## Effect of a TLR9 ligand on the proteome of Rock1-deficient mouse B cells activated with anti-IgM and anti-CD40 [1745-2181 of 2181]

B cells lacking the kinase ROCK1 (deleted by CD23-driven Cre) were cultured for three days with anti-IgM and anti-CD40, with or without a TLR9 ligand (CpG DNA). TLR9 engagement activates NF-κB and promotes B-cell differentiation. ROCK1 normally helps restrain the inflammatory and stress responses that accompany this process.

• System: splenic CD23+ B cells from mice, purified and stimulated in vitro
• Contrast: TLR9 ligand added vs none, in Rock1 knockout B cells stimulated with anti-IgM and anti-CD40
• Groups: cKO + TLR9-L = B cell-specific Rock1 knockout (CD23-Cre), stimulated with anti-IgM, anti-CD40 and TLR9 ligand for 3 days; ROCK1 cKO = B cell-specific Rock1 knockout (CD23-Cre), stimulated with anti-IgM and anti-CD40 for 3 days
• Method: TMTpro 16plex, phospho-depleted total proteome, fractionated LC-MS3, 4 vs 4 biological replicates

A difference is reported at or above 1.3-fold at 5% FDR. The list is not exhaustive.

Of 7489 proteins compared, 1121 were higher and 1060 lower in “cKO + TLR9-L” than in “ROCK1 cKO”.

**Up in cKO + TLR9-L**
Zrsr2: 1.4-fold; Mapkap1: 1.4-fold; Il21r: 1.4-fold; Cul4a: 1.4-fold; Slc12a2: 1.4-fold; Brix1: 1.4-fold; Ehd3: 1.4-fold; Mtap: 1.4-fold; Ckap4: 1.4-fold; Rps11: 1.4-fold; Cmc2: 1.4-fold; Heatr1: 1.4-fold; Trim27: 1.4-fold; Ulk1: 1.4-fold; Mvb12a: 1.4-fold; Ppp1r12c: 1.4-fold; Cobll1: 1.4-fold; Rps26: 1.4-fold; H2-T23: 1.4-fold; Prr5: 1.4-fold; Def6: 1.4-fold; Usp32: 1.4-fold; Eif4a2: 1.4-fold; Stx16: 1.4-fold.
Gfpt1: 1.4-fold; Sel1l: 1.4-fold; Wbp2: 1.4-fold; Cmss1: 1.4-fold; Thada: 1.4-fold; Fancl: 1.4-fold; Eprs1: 1.4-fold; Dvl1: 1.4-fold; Focad: 1.4-fold; Atg10: 1.4-fold; Pip4p2: 1.4-fold; Psmd8: 1.4-fold; Serf2: 1.4-fold; Alkbh2: 1.4-fold; Wdtc1: 1.4-fold; Lrrk2: 1.4-fold; Nphp3: 1.4-fold; Mtor: 1.4-fold; Stk38: 1.4-fold; Maip1: 1.4-fold; Ntpcr: 1.4-fold; Atp6v0a2: 1.4-fold; Ccdc25: 1.4-fold; Slamf6: 1.4-fold.
Uqcc1: 1.4-fold; Srp72: 1.4-fold; Pdcl: 1.4-fold; Srpra: 1.4-fold; Gfi1b: 1.4-fold; Rtn4ip1: 1.4-fold; Map2k1: 1.4-fold; Rnpep: 1.4-fold; 5730455P16Rik: 1.4-fold; Apobec3: 1.4-fold; Aldh3b1: 1.4-fold; Hspd1: 1.4-fold; Coq8b: 1.4-fold; Srp19: 1.4-fold; Aco2: 1.4-fold; Dennd4c: 1.4-fold; Coa7: 1.4-fold; Frmd8: 1.4-fold; Ankrd50: 1.4-fold; Asrgl1: 1.3-fold; Otud6b: 1.3-fold; Huwe1: 1.3-fold; Chuk: 1.3-fold; C1qbp: 1.3-fold.
Rpl7: 1.3-fold; Mtpap: 1.3-fold; Vps37b: 1.3-fold; Eppk1: 1.3-fold; Nudt2: 1.3-fold; Mtg1: 1.3-fold; Mcl1: 1.3-fold; Psmd6: 1.3-fold; Lrrc57: 1.3-fold; Blvrb: 1.3-fold; Slamf1: 1.3-fold; Heatr5a: 1.3-fold; Ube2f: 1.3-fold; Mthfd1l: 1.3-fold; Ascc2: 1.3-fold; Sfxn1: 1.3-fold; Gm6498: 1.3-fold; Ttf1: 1.3-fold; Rcn3: 1.3-fold; Snx18: 1.3-fold; Rpl7l1: 1.3-fold; Snap29: 1.3-fold; Lacc1: 1.3-fold; Pdcd11: 1.3-fold.
Dcaf17: 1.3-fold; Eif2s2: 1.3-fold; Usp10: 1.3-fold; Aff1: 1.3-fold; Bysl: 1.3-fold; Rida: 1.3-fold; A0A0D5ZY64 (IgE L chain kappa): 1.3-fold; Cdk5: 1.3-fold; Atad1: 1.3-fold; Ufl1: 1.3-fold; Aim2: 1.3-fold; Traf7: 1.3-fold; Gtpbp2: 1.3-fold; Igsf8: 1.3-fold; Irgq: 1.3-fold; Lrrc1: 1.3-fold; Icam2: 1.3-fold; Noc4l: 1.3-fold; Dctpp1: 1.3-fold; Adpgk: 1.3-fold; Isg20: 1.3-fold; Tm7sf2: 1.3-fold; Prdx3: 1.3-fold; Rabepk: 1.3-fold.
Acat2: 1.3-fold; Vps37c: 1.3-fold; Cd47: 1.3-fold; Dnajb2: 1.3-fold; Adprh: 1.3-fold; Psmd10: 1.3-fold; Endog: 1.3-fold; Cpne3: 1.3-fold; Nmt2: 1.3-fold; Krr1: 1.3-fold; Pnpla6: 1.3-fold; Nsun2: 1.3-fold; Rpl37a: 1.3-fold; Cyth1: 1.3-fold; Manba: 1.3-fold; Nlrc4: 1.3-fold; Pdp2: 1.3-fold; Psmd1: 1.3-fold; Ipo4: 1.3-fold; Lyrm9: 1.3-fold; Tmem30a: 1.3-fold; Nol11: 1.3-fold; Xpnpep1: 1.3-fold; Grsf1: 1.3-fold.
Kctd20: 1.3-fold; Rock2: 1.3-fold; Ssr4: 1.3-fold; Ptcd2: 1.3-fold; Tefm: 1.3-fold; Malt1: 1.3-fold; Rrp7a: 1.3-fold; Scfd2: 1.3-fold; Timm8b: 1.3-fold; Vps28: 1.3-fold; Cad: 1.3-fold; Psmd3: 1.3-fold; Ptcd1: 1.3-fold; Mpnd: 1.3-fold; Nr2c1: 1.3-fold; Rad54l2: 1.3-fold; Glrx3: 1.3-fold; Psmd14: 1.3-fold; Ezr: 1.3-fold; Tbrg4: 1.3-fold; Nob1: 1.3-fold; Camk2g: 1.3-fold; Psmc5: 1.3-fold; Baz1a: 1.3-fold.
As3mt: 1.3-fold; Hook1: 1.3-fold; Prkaa1: 1.3-fold; Braf: 1.3-fold; Iqcb1: 1.3-fold; Helz: 1.3-fold; Ythdc2: 1.3-fold; Anxa4: 1.3-fold; Syvn1: 1.3-fold; Ibtk: 1.3-fold; Fyttd1: 1.3-fold; Ruvbl1: 1.3-fold; Clk3: 1.3-fold; Srr: 1.3-fold; Adgre1: 1.3-fold; Tor2a: 1.3-fold; Prepl: 1.3-fold; Orc4: 1.3-fold; Prorsd1: 1.3-fold; Mybbp1a: 1.3-fold; Bbx: 1.3-fold; Nmnat3: 1.3-fold; Kdm3a: 1.3-fold; Coq5: 1.3-fold.
Dnm2: 1.3-fold; Upf1: 1.3-fold; Ube3a: 1.3-fold; Tmem9b: 1.3-fold; Pgam5: 1.3-fold; Ascc3: 1.3-fold; Arf6: 1.3-fold; Acot7: 1.3-fold; Btla: 1.3-fold; Dcaf1: 1.3-fold; Ddx60: 1.3-fold; Ehbp1l1: 1.3-fold; Wdr3: 1.3-fold; Hectd4: 1.3-fold; Rwdd1: 1.3-fold; Isca2: 1.3-fold; Pithd1: 1.3-fold; Pxn: 1.3-fold; Sqle: 1.3-fold; Nucb1: 1.3-fold; Stard4: 1.3-fold; Nmrk1: 1.3-fold; Utp20: 1.3-fold; C6EQH2 (HECT-type E3 ubiquitin transferase): 1.3-fold.
Rrm1: 1.3-fold; Gm28042: 1.3-fold; Brip1os: 1.3-fold; Psmd12: 1.3-fold; Rpl8: 1.3-fold; Churc1: 1.3-fold; Trip13: 1.3-fold; Castor1: 1.3-fold; Rpe: 1.3-fold; Crot: 1.3-fold; Dcaf13: 1.3-fold; Ipo7: 1.3-fold; Abi3: 1.3-fold; Micos13: 1.3-fold; Lyn: 1.3-fold; Slc7a6: 1.3-fold; Prkag1: 1.3-fold; Cdc16: 1.3-fold; Ddx21: 1.3-fold; Ppp6r3: 1.3-fold; Lman1: 1.3-fold; Trappc6a: 1.3-fold; Elp3: 1.3-fold; Rere: 1.3-fold.
mKIAA1097: 1.3-fold; Clk4: 1.3-fold; Vapb: 1.3-fold; Cdk5rap1: 1.3-fold; Krit1: 1.3-fold; Rcl1: 1.3-fold; Suv39h2: 1.3-fold; Rps9: 1.3-fold; Rab11a: 1.3-fold.

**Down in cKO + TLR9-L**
Brca2: 1.4-fold; Gins3: 1.4-fold; Ndufc2: 1.4-fold; Eif4ebp2: 1.4-fold; Sass6: 1.4-fold; Wdr44: 1.4-fold; Cpsf7: 1.4-fold; Yeats4: 1.4-fold.
Wdr48: 1.4-fold; Mocs1: 1.4-fold; Zmiz2: 1.4-fold; Vdac3: 1.4-fold; Hsd17b11: 1.4-fold; Q8R3Y5 (Uncharacterized protein C19orf47 homolog): 1.4-fold; Gpatch1: 1.4-fold; Dtx2: 1.4-fold.
S100pbp: 1.3-fold; Rest: 1.3-fold; Cdt1: 1.3-fold; Adcy7: 1.3-fold; Anxa5: 1.3-fold; Pml: 1.3-fold; Adck1: 1.3-fold; Nudt16l1: 1.3-fold.
Jade3: 1.3-fold; Bcl11a: 1.3-fold; Mnt: 1.3-fold; Pold3: 1.3-fold; Tmem160: 1.3-fold; Cd83: 1.3-fold; Hirip3: 1.3-fold; Hp1bp3: 1.3-fold.
Sde2: 1.3-fold; Marchf5: 1.3-fold; Psmf1: 1.3-fold; Wdr62: 1.3-fold; Zfp608: 1.3-fold; Rnaseh2c: 1.3-fold; Thap1: 1.3-fold; Bdp1: 1.3-fold.
Ccnk: 1.3-fold; Gm45785: 1.3-fold; Ints12: 1.3-fold; Rsf1: 1.3-fold; Myb: 1.3-fold; Daglb: 1.3-fold; Dync2i1: 1.3-fold; Lrrc8d: 1.3-fold.
Ppp4c: 1.3-fold; Ubxn2b: 1.3-fold; Q8BTD0 (C2H2-type domain-containing protein): 1.3-fold; Cap1: 1.3-fold; Prc1: 1.3-fold; Ofd1: 1.3-fold; Bclaf3: 1.3-fold; Cutc: 1.3-fold.
Nrm: 1.3-fold; Pigb: 1.3-fold; Zfp512b: 1.3-fold; Srf: 1.3-fold; Tcf4: 1.3-fold; Rad54l: 1.3-fold; Acot9: 1.3-fold; Slc9a6: 1.3-fold.
Dido1: 1.3-fold; Recql4: 1.3-fold; Septin7: 1.3-fold; Gpaa1: 1.3-fold; Dipk1a: 1.3-fold; Meak7: 1.3-fold; Arel1: 1.3-fold; Trip10: 1.3-fold.
Triobp: 1.3-fold; Zbtb2: 1.3-fold; Rara: 1.3-fold; Rpusd2: 1.3-fold; Tk2: 1.3-fold; Tnfaip8: 1.3-fold; Med19: 1.3-fold; Il1rap: 1.3-fold.
Evi2b: 1.3-fold; Fchsd1: 1.3-fold; Magt1: 1.3-fold; Ergic1: 1.3-fold; Arhgap19: 1.3-fold; Mbd3: 1.3-fold; Snx17: 1.3-fold; Ptpn7: 1.3-fold.
Elf2: 1.3-fold; Ehd1: 1.3-fold; Ncor2: 1.3-fold; Zdhhc21: 1.3-fold; Rab1b: 1.3-fold; Maged2: 1.3-fold; Slu7: 1.3-fold; Sipa1: 1.3-fold.
Nrde2: 1.3-fold; Cr2: 1.3-fold; Pom121: 1.3-fold; Zc3h3: 1.3-fold; Capza2: 1.3-fold; Bod1: 1.3-fold; Casp1: 1.3-fold; Aspm: 1.3-fold.
Pola2: 1.3-fold; Pigu: 1.3-fold; Q3V1Z1 (CUB domain-containing protein): 1.3-fold; Slc25a22: 1.3-fold; Pspc1: 1.3-fold; Plk1: 1.3-fold; Ccsap: 1.3-fold; Patj: 1.3-fold.
Abhd16a: 1.3-fold; Nup153: 1.3-fold; Cenpt: 1.3-fold; Mthfsd: 1.3-fold; Rp9: 1.3-fold; Mat2b: 1.3-fold; Cd74: 1.3-fold; Prnp: 1.3-fold.
Ogg1: 1.3-fold; Nlrx1: 1.3-fold; Zfp212: 1.3-fold; Zbtb9: 1.3-fold; Sppl2a: 1.3-fold; Chka: 1.3-fold; Xiap: 1.3-fold; Upf3a: 1.3-fold.
Hdgfl2: 1.3-fold; Ptpn11: 1.3-fold; Taf7l2: 1.3-fold; Zfyve27: 1.3-fold; Ecd: 1.3-fold; Alg9: 1.3-fold; Cradd: 1.3-fold; Aamp: 1.3-fold.
Kif23: 1.3-fold; B4galt3: 1.3-fold; Slain1: 1.3-fold; Slc35a1: 1.3-fold; Brf1: 1.3-fold; Evl: 1.3-fold; Npat: 1.3-fold; Tspyl1: 1.3-fold.
Msl3: 1.3-fold; Atf6b: 1.3-fold; Prkaca: 1.3-fold; Taf7: 1.3-fold; Spen: 1.3-fold; Bcor: 1.3-fold; Rbbp4: 1.3-fold; Zbtb3: 1.3-fold.
Ikzf1: 1.3-fold; Top2a: 1.3-fold; Cdca7l: 1.3-fold; Prim1: 1.3-fold; Iah1: 1.3-fold; Cic: 1.3-fold; St8sia6: 1.3-fold; 1810030O07Rik: 1.3-fold.
Steep1: 1.3-fold; Iqgap1: 1.3-fold; Cry1: 1.3-fold; Asnsd1: 1.3-fold; Septin1: 1.3-fold; Strn: 1.3-fold; Gbp11: 1.3-fold; Fam76a: 1.3-fold.
Zgpat: 1.3-fold; Map7d1: 1.3-fold; Sh3glb2: 1.3-fold; Hjurp: 1.3-fold; Coro1c: 1.3-fold; Atxn7l3: 1.3-fold; Cdk17: 1.3-fold; Akirin2: 1.3-fold.
Rapgef1: 1.3-fold; Ttc27: 1.3-fold; Naf1: 1.3-fold; Abi1: 1.3-fold; Snx3: 1.3-fold; Ubn1: 1.3-fold; Atp2c1: 1.3-fold; Cpsf6: 1.3-fold.
Ap5z1: 1.3-fold; Arl2bp: 1.3-fold; Rbks: 1.3-fold; Supt5h: 1.3-fold.